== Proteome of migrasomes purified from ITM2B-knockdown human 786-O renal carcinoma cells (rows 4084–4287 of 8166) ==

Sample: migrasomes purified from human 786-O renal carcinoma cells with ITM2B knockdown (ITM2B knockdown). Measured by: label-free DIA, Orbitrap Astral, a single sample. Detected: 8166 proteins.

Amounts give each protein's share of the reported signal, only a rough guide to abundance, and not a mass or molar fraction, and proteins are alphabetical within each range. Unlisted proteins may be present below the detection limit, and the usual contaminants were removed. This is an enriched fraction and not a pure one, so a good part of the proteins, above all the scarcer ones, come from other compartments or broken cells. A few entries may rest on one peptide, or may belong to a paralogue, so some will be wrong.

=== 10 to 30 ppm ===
symbol,protein_id,name,usual_location
ACAD11,Q709F0,Acyl-CoA dehydrogenase family member 11,peroxisome and mitochondrion
ACADS,P16219,"Short-chain specific acyl-CoA dehydrogenase, mitochondrial",mitochondrion
ACSL1,P33121,Long-chain-fatty-acid--CoA ligase 1,mitochondrion and peroxisome
ADO,Q96SZ5,2-aminoethanethiol dioxygenase,
AGL,P35573,Glycogen debranching enzyme,cytoplasm
AGO3,Q9H9G7,Protein argonaute-3,cytoplasm and p-body
AHCTF1,Q8WYP5,Protein ELYS,cytoplasm and nucleus
AHCYL2,Q96HN2,Adenosylhomocysteinase 3,cytoplasm and microsome
AK5,Q9Y6K8,Adenylate kinase isoenzyme 5,cytoplasm
AKAP12,Q02952,A-kinase anchor protein 12,cytoplasm and cell cortex
AP3S1,Q92572,AP-3 complex subunit sigma-1,Golgi and cytoplasmic vesicle membrane
AP4S1,Q9Y587,AP-4 complex subunit sigma-1,Golgi
APCS,P02743,Serum amyloid P-component,secreted
APOBEC3G,Q9HC16,DNA dC->dU-editing enzyme APOBEC-3G,cytoplasm and nucleus
APOL3,O95236,Apolipoprotein L3,cytoplasm
AQR,O60306,RNA helicase aquarius,nucleus and nucleoplasm
ARHGEF7,Q14155,Rho guanine nucleotide exchange factor 7,cell junction and focal adhesion
ARL5A,Q9Y689,ADP-ribosylation factor-like protein 5A,
ATL2,Q8NHH9,Atlastin-2,endoplasmic reticulum
ATRX,P46100,Transcriptional regulator ATRX,nucleus and chromosome
CACHD1,Q5VU97,VWFA and cache domain-containing protein 1,membrane
CASP6,P55212,Caspase-6,cytoplasm and nucleus
CCDC175,P0C221,Coiled-coil domain-containing protein 175,
CCNY,Q8ND76,Cyclin-Y,cell membrane and nucleus
CDC123,O75794,Translation initiation factor eIF2 assembly protein,cytoplasm
CDC16,Q13042,Cell division cycle protein 16 homolog,cytoplasm and cytoskeleton
CDK2,P24941,Cyclin-dependent kinase 2,cytoplasm and cytoskeleton
CDKN2AIPNL,Q96HQ2,CDKN2AIP N-terminal-like protein,
CINP,Q9BW66,Cyclin-dependent kinase 2-interacting protein,nucleus
CISD1,Q9NZ45,CDGSH iron-sulfur domain-containing protein 1,mitochondrion
CKLF,Q9UBR5,Chemokine-like factor,secreted and membrane
CLEC3B,P05452,Tetranectin,secreted
CMC2,Q9NRP2,COX assembly mitochondrial protein 2 homolog,mitochondrion
CNEP1R1,Q8N9A8,Nuclear envelope phosphatase-regulatory subunit 1,nucleus and cytoplasm
COA7,Q96BR5,Cytochrome c oxidase assembly factor 7,mitochondrion
COASY,Q13057,Bifunctional coenzyme A synthase,cytoplasm and mitochondrion
COG3,Q96JB2,Conserved oligomeric Golgi complex subunit 3,Golgi
COMMD3,Q9UBI1,COMM domain-containing protein 3,cytoplasm and nucleus
COMMD8,Q9NX08,COMM domain-containing protein 8,cytoplasm and nucleus
COX18,Q8N8Q8,"Cytochrome c oxidase assembly protein COX18, mitochondrial",mitochondrion
CPNE2,Q96FN4,Copine-2,cytoplasm and nucleus
CPSF3,Q9UKF6,Cleavage and polyadenylation specificity factor subunit 3,nucleus
CRELD1,Q96HD1,Protein disulfide isomerase CRELD1,membrane
CRLF3,Q8IUI8,Cytokine receptor-like factor 3,cytoplasm
CSNK1E,P49674,Casein kinase I isoform epsilon,cytoplasm and nucleus
CSTF2T,Q9H0L4,Cleavage stimulation factor subunit 2 tau variant,nucleus
CXorf38,Q8TB03,Uncharacterized protein CXorf38,
CYP2J2,P51589,Cytochrome P450 2J2,endoplasmic reticulum and microsome membrane
DENND5B,Q6ZUT9,DENN domain-containing protein 5B,membrane
DENR,O43583,Density-regulated protein,cytoplasm
DNAAF10,Q96MX6,Dynein axonemal assembly factor 10,dynein axonemal particle
DNAJB14,Q8TBM8,DnaJ homolog subfamily B member 14,endoplasmic reticulum and nucleus
DOCK11,Q5JSL3,Dedicator of cytokinesis protein 11,
ECSIT,Q9BQ95,"Evolutionarily conserved signaling intermediate in Toll pathway, mitochondrial",cytoplasm and nucleus
ECT2,Q9H8V3,Protein ECT2,nucleus and cytoplasm
EEFSEC,P57772,Selenocysteine-specific elongation factor,cytoplasm and nucleus
EIF4E2,O60573,Eukaryotic translation initiation factor 4E type 2,cytoplasm and p-body
F8A1,P23610,40-kDa huntingtin-associated protein,cytoplasm and nucleus
FAM107B,Q9H098,Protein FAM107B,
FAM171A1,Q5VUB5,Protein FAM171A1,cell membrane
FAM20B,O75063,Glycosaminoglycan xylosylkinase,Golgi
FAM241B,Q96D05,Protein FAM241B,membrane
FBXL18,Q96ME1,F-box/LRR-repeat protein 18,
FBXL20,Q96IG2,F-box/LRR-repeat protein 20,cytoplasm
FBXO7,Q9Y3I1,F-box only protein 7,cytoplasm and nucleus
FBXW11,Q9UKB1,F-box/WD repeat-containing protein 11,cytoplasm and nucleus
FKBP5,Q13451,Peptidyl-prolyl cis-trans isomerase FKBP5,cytoplasm and nucleus
FKBP7,Q9Y680,Peptidyl-prolyl cis-trans isomerase FKBP7,endoplasmic reticulum
FPR1,P21462,fMet-Leu-Phe receptor,cell membrane
FRMD6,Q96NE9,FERM domain-containing protein 6,cytoplasm and cell membrane
FUOM,A2VDF0,Fucose mutarotase,
GCLC,P48506,Glutamate--cysteine ligase catalytic subunit,
GK,P32189,Glycerol kinase,mitochondrion and nucleus
GNPTG,Q9UJJ9,N-acetylglucosamine-1-phosphotransferase subunit gamma,secreted and Golgi
GPRIN1,Q7Z2K8,G protein-regulated inducer of neurite outgrowth 1,cell membrane and cell projection
GSTT1,P30711,Glutathione S-transferase theta-1,cytoplasm
HAUS4,Q9H6D7,HAUS augmin-like complex subunit 4,cytoplasm and cytoskeleton
HMGN2/HMGN3,P05204,Non-histone chromosomal protein HMG-17,nucleus and cytoplasm
HP1BP3,Q5SSJ5,Heterochromatin protein 1-binding protein 3,nucleus and chromosome
HSPA12A,O43301,Heat shock 70 kDa protein 12A,cytoplasm and nucleus
IAH1,Q2TAA2,Isoamyl acetate-hydrolyzing esterase 1 homolog,
ICOSLG,O75144,ICOS ligand,cell membrane
IGF1R,P08069,Insulin-like growth factor 1 receptor,cell membrane
IKBKG,Q9Y6K9,NF-kappa-B essential modulator,cytoplasm and nucleus
KCNN4,O15554,Intermediate conductance calcium-activated potassium channel protein 4,cell membrane and cell projection
KCTD5,Q9NXV2,BTB/POZ domain-containing protein KCTD5,cytoplasm and cytosol
KIAA1549,Q9HCM3,UPF0606 protein KIAA1549,membrane and cell projection
KIF13A,Q9H1H9,Kinesin-like protein KIF13A,cytoplasm and cytoskeleton
KNSTRN,Q9Y448,Small kinetochore-associated protein,nucleus and chromosome
LARP4B,Q92615,La-related protein 4B,cytoplasm and cytosol
LIMS3/LIMS4,P0CW19,LIM and senescent cell antigen-like-containing domain protein 3,cytoplasm
LRCH1,Q9Y2L9,Leucine-rich repeat and calponin homology domain-containing protein 1,cytoplasm
LRCH3,Q96II8,DISP complex protein LRCH3,cytoplasm
LRRC8D,Q7L1W4,Volume-regulated anion channel subunit LRRC8D,cell membrane and endoplasmic reticulum
LUC7L3,O95232,Luc7-like protein 3,nucleus
LUM,P51884,Lumican,secreted and extracellular space
MAP2K4,P45985,Dual specificity mitogen-activated protein kinase kinase 4,cytoplasm and nucleus
MAP3K20,Q9NYL2,Mitogen-activated protein kinase kinase kinase 20,cytoplasm and nucleus
MAPK9,P45984,Mitogen-activated protein kinase 9,cytoplasm and nucleus
MARS2,Q96GW9,"Methionine--tRNA ligase, mitochondrial",mitochondrion
MCUR1,Q96AQ8,Mitochondrial calcium uniporter regulator 1,mitochondrion
MED30,Q96HR3,Mediator of RNA polymerase II transcription subunit 30,nucleus
MEMO1,Q9Y316,Protein MEMO1,
MEPCE,Q7L2J0,7SK snRNA methylphosphate capping enzyme,nucleus
MIF4GD,A9UHW6,MIF4G domain-containing protein,cytoplasm and nucleus
MINDY3,Q9H8M7,Ubiquitin carboxyl-terminal hydrolase MINDY-3,nucleus
MKRN2,Q9H000,E3 ubiquitin-protein ligase makorin-2,cytoplasm and nucleus
MMAA,Q8IVH4,"Methylmalonic aciduria type A protein, mitochondrial",mitochondrion and cytoplasm
MRE11,P49959,Double-strand break repair protein MRE11,nucleus and chromosome
MUL1,Q969V5,Mitochondrial ubiquitin ligase activator of NFKB 1,mitochondrion and peroxisome
NADK,O95544,NAD kinase,
NCK1,P16333,SH2/SH3 adapter protein NCK1,cytoplasm and endoplasmic reticulum
NCOR2,Q9Y618,Nuclear receptor corepressor 2,nucleus
NEDD4,P46934,E3 ubiquitin-protein ligase NEDD4,cytoplasm and nucleus
NME6,O75414,Nucleoside diphosphate kinase 6,
OXR1,Q8N573,Oxidation resistance protein 1,mitochondrion
OXSM,Q9NWU1,"3-oxoacyl-[acyl-carrier-protein] synthase, mitochondrial",mitochondrion
PAAF1,Q9BRP4,Proteasomal ATPase-associated factor 1,
PANK4,Q9NVE7,4'-phosphopantetheine phosphatase,cytoplasm
PAPSS1,O43252,Bifunctional 3'-phosphoadenosine 5'-phosphosulfate synthase 1,
PCYOX1L,Q8NBM8,Prenylcysteine oxidase 1-like,secreted
PDCD2L,Q9BRP1,Programmed cell death protein 2-like,
PEG10,Q86TG7,Retrotransposon-derived protein PEG10,extracellular vesicle membrane and cytoplasm
PEX19,P40855,Peroxisomal biogenesis factor 19,cytoplasm and peroxisome
PGM2L1,Q6PCE3,"Glucose 1,6-bisphosphate synthase",cytoplasm and cytosol
PIEZO1,Q92508,Piezo-type mechanosensitive ion channel component 1,endoplasmic reticulum and cell membrane
PLA1A,Q53H76,Phospholipase A1 member A,secreted
PLA2G12A,Q9BZM1,Group XIIA secretory phospholipase A2,secreted and cytoplasm
PLA2G15,Q8NCC3,Lysosomal phospholipase A and acyltransferase,lysosome and secreted
PLD2,O14939,Phospholipase D2,cell membrane
PLEKHA2,Q9HB19,Pleckstrin homology domain-containing family A member 2,cytoplasm and cell membrane
PLEKHA5,Q9HAU0,Pleckstrin homology domain-containing family A member 5,cytoplasm
PLXNA3,P51805,Plexin-A3,cell membrane
POLE3,Q9NRF9,DNA polymerase epsilon subunit 3,nucleus
POLR1D,P0DPB6,DNA-directed RNA polymerases I and III subunit RPAC2,nucleus and nucleolus
POLR2J2,Q9GZM3,DNA-directed RNA polymerase II subunit RPB11-b1,nucleus
PPFIA1,Q13136,Liprin-alpha-1,cytoplasm and cell cortex
PRG4,Q92954,Proteoglycan 4,secreted
PRKCQ,Q04759,Protein kinase C theta type,cytoplasm and cell membrane
PRPF4,O43172,U4/U6 small nuclear ribonucleoprotein Prp4,nucleus
PRPF40A,O75400,Pre-mRNA-processing factor 40 homolog A,nucleus
PTPN12,Q05209,Tyrosine-protein phosphatase non-receptor type 12,cytoplasm and cell junction
PTPN13,Q12923,Tyrosine-protein phosphatase non-receptor type 13,cytoplasm and cytoskeleton
PURA,Q00577,Transcriptional activator protein Pur-alpha,nucleus
RAB29,O14966,Ras-related protein Rab-7L1,cell membrane and cytoplasm
RAB6C,Q9H0N0,Ras-related protein Rab-6C,nucleus and cytoplasm
RABEP2,Q9H5N1,Rab GTPase-binding effector protein 2,cytoplasm and early endosome
RBBP9,O75884,Serine hydrolase RBBP9,
RBCK1,Q9BYM8,RanBP-type and C3HC4-type zinc finger-containing protein 1,
RBM12B,Q8IXT5,RNA-binding protein 12B,
RBM4,Q9BWF3,RNA-binding protein 4,nucleus and nucleolus
RCE1,Q9Y256,CAAX prenyl protease 2,endoplasmic reticulum
RELT,Q969Z4,Tumor necrosis factor receptor superfamily member 19L,cell membrane and cytoplasm
RFC1,P35251,Replication factor C subunit 1,nucleus
RNMT,O43148,mRNA cap guanine-N(7) methyltransferase,nucleus
RTKN,Q9BST9,Rhotekin,
SARNP,P82979,SAP domain-containing ribonucleoprotein,nucleus
SART3,Q15020,"Spliceosome associated factor 3, U4/U6 recycling protein",nucleus and nucleoplasm
SEC16A,O15027,Protein transport protein Sec16A,endoplasmic reticulum and Golgi
SERINC3,Q13530,Serine incorporator 3,cell membrane and Golgi
SETD7,Q8WTS6,Histone-lysine N-methyltransferase SETD7,nucleus and chromosome
SHOC2,Q9UQ13,Leucine-rich repeat protein SHOC-2,cytoplasm and nucleus
SLC35A3,Q9Y2D2,UDP-N-acetylglucosamine transporter,Golgi
SLC66A3,Q8N755,Solute carrier family 66 member 3,membrane
SLC6A9,P48067,Sodium- and chloride-dependent glycine transporter 1,cell membrane
SMURF1,Q9HCE7,E3 ubiquitin-protein ligase SMURF1,cytoplasm and cell membrane
SNAPIN,O95295,SNARE-associated protein Snapin,membrane and cytoplasm
SNX4,O95219,Sorting nexin-4,early endosome membrane
SPINT2,O43291,Kunitz-type protease inhibitor 2,cell membrane and cytoplasm
STIM2,Q9P246,Stromal interaction molecule 2,endoplasmic reticulum
STING1,Q86WV6,Stimulator of interferon genes protein,endoplasmic reticulum and cytoplasm
STK11IP,Q8N1F8,Serine/threonine-protein kinase 11-interacting protein,cytoplasm
STX17,P56962,Syntaxin-17,endoplasmic reticulum and smooth endoplasmic reticulum membrane
SYNJ2,O15056,Synaptojanin-2,cytoplasm and cell membrane
TANGO6,Q9C0B7,Transport and Golgi organization protein 6 homolog,membrane
TAPT1,Q6NXT6,Transmembrane anterior posterior transformation protein 1 homolog,cytoplasm and cytoskeleton
TBC1D10B,Q4KMP7,TBC1 domain family member 10B,cytoplasm and cell membrane
TIMM17B,O60830,Mitochondrial import inner membrane translocase subunit Tim17-B,mitochondrion
TM9SF1,O15321,Transmembrane 9 superfamily member 1,lysosome and cytoplasmic vesicle
TMEM179B,Q7Z7N9,Transmembrane protein 179B,membrane
TMEM223,A0PJW6,Transmembrane protein 223,mitochondrion
TMEM230,Q96A57,Transmembrane protein 230,membrane and Golgi
TMEM259,Q4ZIN3,Membralin,endoplasmic reticulum
TPP1,O14773,Tripeptidyl-peptidase 1,lysosome and melanosome
TRAF3IP1,Q8TDR0,TRAF3-interacting protein 1,cytoplasm and cytoskeleton
TRAPPC1,Q9Y5R8,Trafficking protein particle complex subunit 1,Golgi and endoplasmic reticulum
TRAPPC2L,Q9UL33,Trafficking protein particle complex subunit 2-like protein,cytoplasm and perinuclear region
TRIM21,P19474,E3 ubiquitin-protein ligase TRIM21,cytoplasm and cytoplasmic vesicle
TRIM26,Q12899,Tripartite motif-containing protein 26,cytoplasm and nucleus
TRPM4,Q8TD43,Transient receptor potential cation channel subfamily M member 4,cell membrane and endoplasmic reticulum
TSPY9/TSPY2/TSPY3/…,A0A494C1R9,Testis-specific Y-encoded protein 9,cytoplasm and nucleus
TTC13,Q8NBP0,Tetratricopeptide repeat protein 13,
TTF2,Q9UNY4,Transcription termination factor 2,cytoplasm and nucleus
UBE3B,Q7Z3V4,Ubiquitin-protein ligase E3B,postsynaptic density
UHRF1,Q96T88,E3 ubiquitin-protein ligase UHRF1,nucleus
UNK,Q9C0B0,RING finger protein unkempt homolog,cytoplasm
USP25,Q9UHP3,Ubiquitin carboxyl-terminal hydrolase 25,cytoplasm and nucleus
VLDLR,P98155,Very low-density lipoprotein receptor,cell membrane and membrane
WAPL,Q7Z5K2,Wings apart-like protein homolog,nucleus and chromosome
WDHD1,O75717,WD repeat and HMG-box DNA-binding protein 1,nucleus and nucleoplasm
WDR48,Q8TAF3,WD repeat-containing protein 48,nucleus and cytoplasm
WWOX,Q9NZC7,WW domain-containing oxidoreductase,cytoplasm and nucleus
YBX1,P67809,Y-box-binding protein 1,cytoplasm and nucleus
ZNG1B/ZNG1A,Q8IUF1,Zinc-regulated GTPase metalloprotein activator 1B,nucleus